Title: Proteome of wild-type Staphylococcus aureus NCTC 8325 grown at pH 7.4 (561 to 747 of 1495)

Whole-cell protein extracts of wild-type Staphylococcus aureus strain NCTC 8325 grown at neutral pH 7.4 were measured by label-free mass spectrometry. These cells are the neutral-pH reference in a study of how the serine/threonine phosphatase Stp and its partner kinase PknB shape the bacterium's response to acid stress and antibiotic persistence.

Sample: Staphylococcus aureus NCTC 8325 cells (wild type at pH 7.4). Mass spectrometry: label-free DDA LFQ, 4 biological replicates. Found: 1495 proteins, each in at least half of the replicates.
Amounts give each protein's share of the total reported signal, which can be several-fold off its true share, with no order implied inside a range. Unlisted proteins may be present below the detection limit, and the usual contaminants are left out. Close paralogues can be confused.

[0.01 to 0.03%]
  argH (Argininosuccinate lyase) [Q2FZU2]
  aroA (3-phosphoshikimate 1-carboxyvinyltransferase) [Q05615]
  aroC (Chorismate synthase) [Q2FYG9]
  aroE (Shikimate dehydrogenase (NADP(+))) [Q2FXY1]
  atpB (ATP synthase subunit a) [Q2G2F4]
  atpC (ATP synthase epsilon chain) [Q2FWF1]
  betA (Oxygen-dependent choline dehydrogenase) [Q2FV11]
  cntA (Metal-staphylopine-binding protein CntA) [Q2FVE7]
  coaE (Dephospho-CoA kinase) [Q2FXP1]
  cpfC (Coproporphyrin III ferrochelatase) [Q2FXA4]
  crtM (4,4'-diapophytoene synthase) [Q2FV59]
  crtP (4,4'-diaponeurosporene oxygenase) [Q2FV57]
  cysS (Cysteine--tRNA ligase) [Q2G2M6]
  dacA (Diadenylate cyclase) [Q2FW92]
  dapH (2,3,4,5-tetrahydropyridine-2,6-dicarboxylate N-acetyltransferase) [Q2FYN7]
  def (Peptide deformylase) [Q2FZG6]
  dltA (D-alanine--D-alanyl carrier protein ligase) [Q2FZW6]
  dnaE (DNA polymerase III subunit alpha) [Q9F1K0]
  era (GTPase Era) [Q2FY06]
  esaA (Type VII secretion system accessory factor EsaA) [Q2G188]
  glcB (PTS system glucoside-specific EIICBA component) [Q2FV87]
  gmk (Guanylate kinase) [Q2G1U0]
  greA (Transcription elongation factor GreA) [Q2FXW7]
  guaC (GMP reductase) [Q2FYU4]
  hemB (Delta-aminolevulinic acid dehydratase) [Q2FXR3]
  hemE (Uroporphyrinogen decarboxylase) [Q2FXA3]
  hprK (HPr kinase/phosphorylase) [Q2G045]
  hptR (Transcriptional regulatory protein HptR) [Q2G1E1]
  hrcA (Heat-inducible transcription repressor HrcA) [Q2FXZ0]
  hutU (Urocanate hydratase) [Q2FVT5]
  isdB (Iron-regulated surface determinant protein B) [Q2FZF0]
  leuS (Leucine--tRNA ligase) [Q2FXH2]
  lysA (Diaminopimelate decarboxylase) [Q2FYN4]
  mnhA1 (Na(+)/H(+) antiporter subunit A1) [Q2FZV1]
  mnhE1 (Na(+)/H(+) antiporter subunit E1) [Q2G2H8]
  mnmA (tRNA-specific 2-thiouridylase MnmA) [Q2FXV6]
  mraZ (Transcriptional regulator MraZ) [Q2FZ97]
  msrA1 (Peptide methionine sulfoxide reductase MsrA 1) [P0A084]
  msrA2 (Peptide methionine sulfoxide reductase MsrA 2) [P0A086]
  msrB (Peptide methionine sulfoxide reductase MsrB) [P0A088]
  mtnN (5'-methylthioadenosine/S-adenosylhomocysteine nucleosidase) [Q2FXX8]
  mutS (DNA mismatch repair protein MutS) [Q2FYZ9]
  nadE (NH(3)-dependent NAD(+) synthetase) [Q2G236]
  nanA (N-acetylneuraminate lyase) [Q2G160]
  ndk (Nucleoside diphosphate kinase) [Q2FYG7]
  parE (DNA topoisomerase 4 subunit B) [Q2FYS5]
  prfB (Peptide chain release factor 2) [Q2G052]
  ptpA (Low molecular weight protein-tyrosine-phosphatase PtpA) [Q2FX12]
  purD (Phosphoribosylamine--glycine ligase) [Q2FZI5]
  purK (N5-carboxyaminoimidazole ribonucleotide synthase) [Q2FZJ4]
  purQ (Phosphoribosylformylglycinamidine synthase subunit PurQ) [Q2FZJ1]
  purS (Phosphoribosylformylglycinamidine synthase subunit PurS) [Q2FZJ2]
  putP (Sodium/proline symporter) [Q2FWY7]
  pyrE (Orotate phosphoribosyltransferase) [Q2FZ70]
  queE (7-carboxy-7-deazaguanine synthase) [Q2G1X7]
  radA (DNA repair protein RadA) [Q2G243]
  rnc (Ribonuclease 3) [Q2FZ50]
  rpe (Ribulose-phosphate 3-epimerase) [Q2FZ62]
  rpsU (Small ribosomal subunit protein bS21) [Q2FXZ7]
  SAOUHSC_00152 (Isochorismatase domain-containing protein) [Q2G1H1]
  SAOUHSC_00158 (PTS system MurNAc-GlcNAc-specific EIIBC component) [Q2G1G5]
  SAOUHSC_00175 (Multiple sugar-binding transport ATP-binding protein, putative) [Q2G1F0]
  SAOUHSC_00178 (Maltose ABC transporter, permease protein) [Q2G1E7]
  SAOUHSC_00215 (PTS system component, putative) [Q2G2B6]
  SAOUHSC_00216 (PTS system component) [Q2G2C8]
  SAOUHSC_00228 (Glycosyltransferase family 2 protein) [Q2G1B7]
  SAOUHSC_00253 (Uncharacterized protein) [Q2G193]
  SAOUHSC_00281 (Formate/nitrite transporter) [Q2G172]
  SAOUHSC_00287 (ABC transporter, ATP-binding protein, putative) [Q2G167]
  SAOUHSC_00349 (Single-stranded DNA-binding protein) [Q2G112]
  SAOUHSC_00359 (Phosphoglycerate mutase family protein) [Q2G101]
  SAOUHSC_00438 (Alpha amylase family protein, putative) [Q2G0T9]
  SAOUHSC_00483 (30S ribosomal protein S1) [Q2G0R3]
  SAOUHSC_00513 (Putative TrmH family tRNA/rRNA methyltransferase) [Q2G2M3]
  SAOUHSC_00514 (NYN domain-containing protein) [Q2G2M5]
  SAOUHSC_00535 (Uncharacterized epimerase/dehydratase SAOUHSC_00535) [Q2G0M5]
  SAOUHSC_00547 (Glycos_transf_1 domain-containing protein) [Q2G0L3]
  SAOUHSC_00555 (Hydrolase, haloacid dehalogenase-like) [Q2G0K5]
  SAOUHSC_00603 (Aldo_ket_red domain-containing protein) [Q2G0G6]
  SAOUHSC_00605 (N-acetyltransferase domain-containing protein) [Q2G0G4]
  SAOUHSC_00607 (Cytosolic protein) [Q2G0G2]
  SAOUHSC_00648 (NupC/NupG family nucleoside CNT transporter) [Q2G2E4]
  SAOUHSC_00656 (DhaL domain-containing protein) [Q2G0E9]
  SAOUHSC_00658 (Phosphoenolpyruvate--glycerone phosphotransferase) [Q2G0E8]
  SAOUHSC_00689 (UPF0178 protein SAOUHSC_00689) [Q2G0B6]
  SAOUHSC_00727 (AHS2 domain-containing protein) [Q2G094]
  SAOUHSC_00830 (N-acetyltransferase domain-containing protein) [Q2G1T4]
  SAOUHSC_00851 (Iron-sulfur cluster assembly SufBD family protein SAOUHSC_00851) [Q2FZY3]
  SAOUHSC_00941 (UPF0738 protein SAOUHSC_00941) [Q2G200]
  SAOUHSC_00942 (GTP pyrophosphokinase, putative) [Q2G204]
  SAOUHSC_00948 (AI-2E family transporter) [Q2FZQ2]
  SAOUHSC_00989 (Aminotransferase) [Q2FZL1]
  SAOUHSC_01026 (Class I SAM-dependent rRNA methyltransferase) [Q2FZH8]
  SAOUHSC_01031 (Cytochrome d ubiquinol oxidase, subunit I, putative) [Q2FZH3]
  SAOUHSC_01107 (dITP/XTP pyrophosphatase) [Q2FZC5]
  SAOUHSC_01192 (Alkaline shock protein 23) [Q2FZ59]
  SAOUHSC_01253 (FtsK domain-containing protein) [Q2FZ18]
  SAOUHSC_01255 (Peptidase_M16_C domain-containing protein) [Q2FZ16]
  SAOUHSC_01256 (Insulinase family protein) [Q2FZ15]
  SAOUHSC_01260 (CDP-diacylglycerol--glycerol-3-phosphate 3-phosphatidyltransferase) [Q2FZ11]
  SAOUHSC_01265 (TIGR00282 family metallophosphoesterase) [Q2FZ06]
  SAOUHSC_01274 (Glycerol uptake operon antiterminator regulatory protein) [Q2FYZ7]
  SAOUHSC_01275 (Aquaporin family protein) [Q2FYZ6]
  SAOUHSC_01279 (Hydrolase, alpha/beta fold family domain protein) [Q2FYZ3]
  SAOUHSC_01282 (Glutathione peroxidase) [Q2FYZ0]
  SAOUHSC_01319 (Aspartokinase) [Q2FYV5]
  SAOUHSC_01323 (Cof-type HAD-IIB family hydrolase) [Q2FYV1]
  SAOUHSC_01326 (AA_permease domain-containing protein) [Q2FYU8]
  SAOUHSC_01346 (Glycine betaine transporter, putative) [Q2FYT0]
  SAOUHSC_01358 (AI-2E family transporter) [Q2G2N2]
  SAOUHSC_01436 (Bacilliredoxin SAOUHSC_01436) [Q2FYK4]
  SAOUHSC_01467 (DD-transpeptidase) [Q2FYI0]
  SAOUHSC_01475 (N-acetyl-alpha-D-glucosaminyl L-malate synthase BshA) [Q2G255]
  SAOUHSC_01487 (Menaquinone biosynthesis methyltransferase, putative) [Q2FYG5]
  SAOUHSC_01497 (L-asparaginase, putative) [Q2FYF4]
  SAOUHSC_01575 (Helix-turn-helix domain protein) [Q2FY89]
  SAOUHSC_01592 (Transcriptional regulator, Fur, putative) [Q2FY73]
  SAOUHSC_01594 (Aldo_ket_red domain-containing protein) [Q2FY71]
  SAOUHSC_01611 (Dihydrolipoamide acetyltransferase component of pyruvate dehydrogenase complex) [Q2FY54]
  SAOUHSC_01613 (2-oxoisovalerate dehydrogenase, E1 component, alpha subunit, putative) [Q2FY52]
  SAOUHSC_01615 (DNA repair protein RecN) [Q2FY50]
  SAOUHSC_01624 (Biotin carboxyl carrier protein of acetyl-CoA carboxylase) [Q2FY42]
  SAOUHSC_01626 (Proline dipeptidase, putative) [Q2FY40]
  SAOUHSC_01645 (Thiamine_BP domain-containing protein) [Q2FY28]
  SAOUHSC_01700 (CP-type G domain-containing protein) [Q2FXY0]
  SAOUHSC_01730 (UPF0337 protein SAOUHSC_01730) [Q2FXV1]
  SAOUHSC_01782 (Nudix hydrolase domain-containing protein) [Q2FXQ3]
  SAOUHSC_01800 (Two-component response regulator, putative) [Q2FXN6]
  SAOUHSC_01812 (Uncharacterized protein) [Q2FXM3]
  SAOUHSC_01815 (UPF0173 metal-dependent hydrolase SAOUHSC_01815) [Q2FXM0]
  SAOUHSC_01832 (Aminotran_5 domain-containing protein) [Q2FXK2]
  SAOUHSC_01833 (D-3-phosphoglycerate dehydrogenase) [Q2FXK1]
  SAOUHSC_01861 (Glutamyl aminopeptidase) [Q2FXI5]
  SAOUHSC_01907 (Aldo_ket_red domain-containing protein) [Q2FXE2]
  SAOUHSC_01966 (Multidrug ABC transporter ATP-binding protein) [Q2G2F2]
  SAOUHSC_01967 (ABC transporter, ATP-binding protein, putative) [Q2G2F1]
  SAOUHSC_01982 (Ribosomal large subunit pseudouridine synthase, RluD subfamily, putative) [Q2FX95]
  SAOUHSC_01999 (Thioredoxin domain-containing protein) [Q2G280]
  SAOUHSC_02004 (Nucleoside triphosphate/diphosphate phosphatase) [Q2G2M8]
  SAOUHSC_02071 (Single-strand DNA-binding protein, putative) [Q2FX34]
  SAOUHSC_02075 (Conserved hypothetical phage protein) [Q2FX30]
  SAOUHSC_02092 (Aminopeptidase PepS, putative) [Q2FX14]
  SAOUHSC_02099 (Sensor protein VraS) [Q2FX08]
  SAOUHSC_02106 (GATase cobBQ-type domain-containing protein) [Q2FX00]
  SAOUHSC_02121 (CamS family sex pheromone protein) [Q2FWY6]
  SAOUHSC_02143 (Uncharacterized protein SAOUHSC_02143) [Q2FWX8]
  SAOUHSC_02227 (Conserved hypothetical phage protein) [Q2FWQ3]
  SAOUHSC_02244 (Probable succinyl-diaminopimelate desuccinylase) [Q2FWN8]
  SAOUHSC_02259 (CN hydrolase domain-containing protein) [Q2FWM9]
  SAOUHSC_02302 (SigmaB regulation protein RsbU, putative) [Q2FWJ0]
  SAOUHSC_02323 (Cardiolipin synthase) [Q2FWG8]
  SAOUHSC_02335 (YwpF protein) [Q2FWF6]
  SAOUHSC_02388 (HTH arsR-type domain-containing protein) [Q2FWB0]
  SAOUHSC_02390 (Lytic regulatory protein, putative) [Q2FWA8]
  SAOUHSC_02447 (PKS_ER domain-containing protein) [Q2G2D7]
  SAOUHSC_02546 (Molybdenum transport ATP-binding protein ModC, putative) [Q2FVX6]
  SAOUHSC_02581 (DUF1641 domain-containing protein) [Q2FVW0]
  SAOUHSC_02583 (Transcriptional regulator, putative) [Q2FVV8]
  SAOUHSC_02584 (Inositol monophosphatase family protein) [Q2FVV7]
  SAOUHSC_02585 (Lactose phosphotransferase system repressor) [Q2FVV6]
  SAOUHSC_02594 (HAD family hydrolase) [Q2FVU7]
  SAOUHSC_02600 (Activator of Hsp90 ATPase homologue 1/2-like C-terminal domain-containing protein) [Q2FVU2]
  SAOUHSC_02614 (Type-1 mutarotase) [Q2FVS7]
  SAOUHSC_02649 (CDP-glycerol glycerophosphotransferase family protein) [Q2FVQ3]
  SAOUHSC_02664 (Transcriptional regulator, putative) [Q2FVN8]
  SAOUHSC_02668 (DUF3139 domain-containing protein) [Q2FVN4]
  SAOUHSC_02680 (Nitrate reductase, beta subunit) [Q2FVM2]
  SAOUHSC_02694 (Thioredoxin-like_fold domain-containing protein) [Q2FVL7]
  SAOUHSC_02697 (Amino acid ABC transporter, ATP-binding protein, putative) [Q2FVL4]
  SAOUHSC_02724 (Uncharacterized protein) [Q2FVI6]
  SAOUHSC_02811 (RelA_SpoT domain-containing protein) [Q2G2L7]
  SAOUHSC_02829 (Putative NAD(P)H nitroreductase SAOUHSC_02829) [Q2FVA4]
  SAOUHSC_02912 (3-dmu-9_3-mt domain-containing protein) [Q2FV27]
  SAOUHSC_02942 (Anaerobic ribonucleoside-triphosphate reductase, putative) [Q2FV02]
  SAOUHSC_02961 (HTH marR-type domain-containing protein) [Q2FUY4]
  SAOUHSC_02980 (Isochorismatase domain-containing protein) [Q2G220]
  SAOUHSC_02991 (Flavin_Reduct domain-containing protein) [Q2FUW0]
  SAOUHSC_03034 (Arylamine N-acetyltransferase) [Q2FUR8]
  tagH (Teichoic acids export ATP-binding protein TagH) [Q2G2L1]
  tagX (Putative glycosyltransferase TagX) [O05154]
  tarI' (Ribitol-5-phosphate cytidylyltransferase 2) [Q2G2C4]
  tgt (Queuine tRNA-ribosyltransferase) [Q2FXT6]
  tmk (Thymidylate kinase) [Q2G230]
  udk (Uridine kinase) [Q2FXW6]
  ung (Uracil-DNA glycosylase) [Q2G0J7]
  valS (Valine--tRNA ligase) [Q2FXR8]
  xseA (Exodeoxyribonuclease 7 large subunit) [Q2FY46]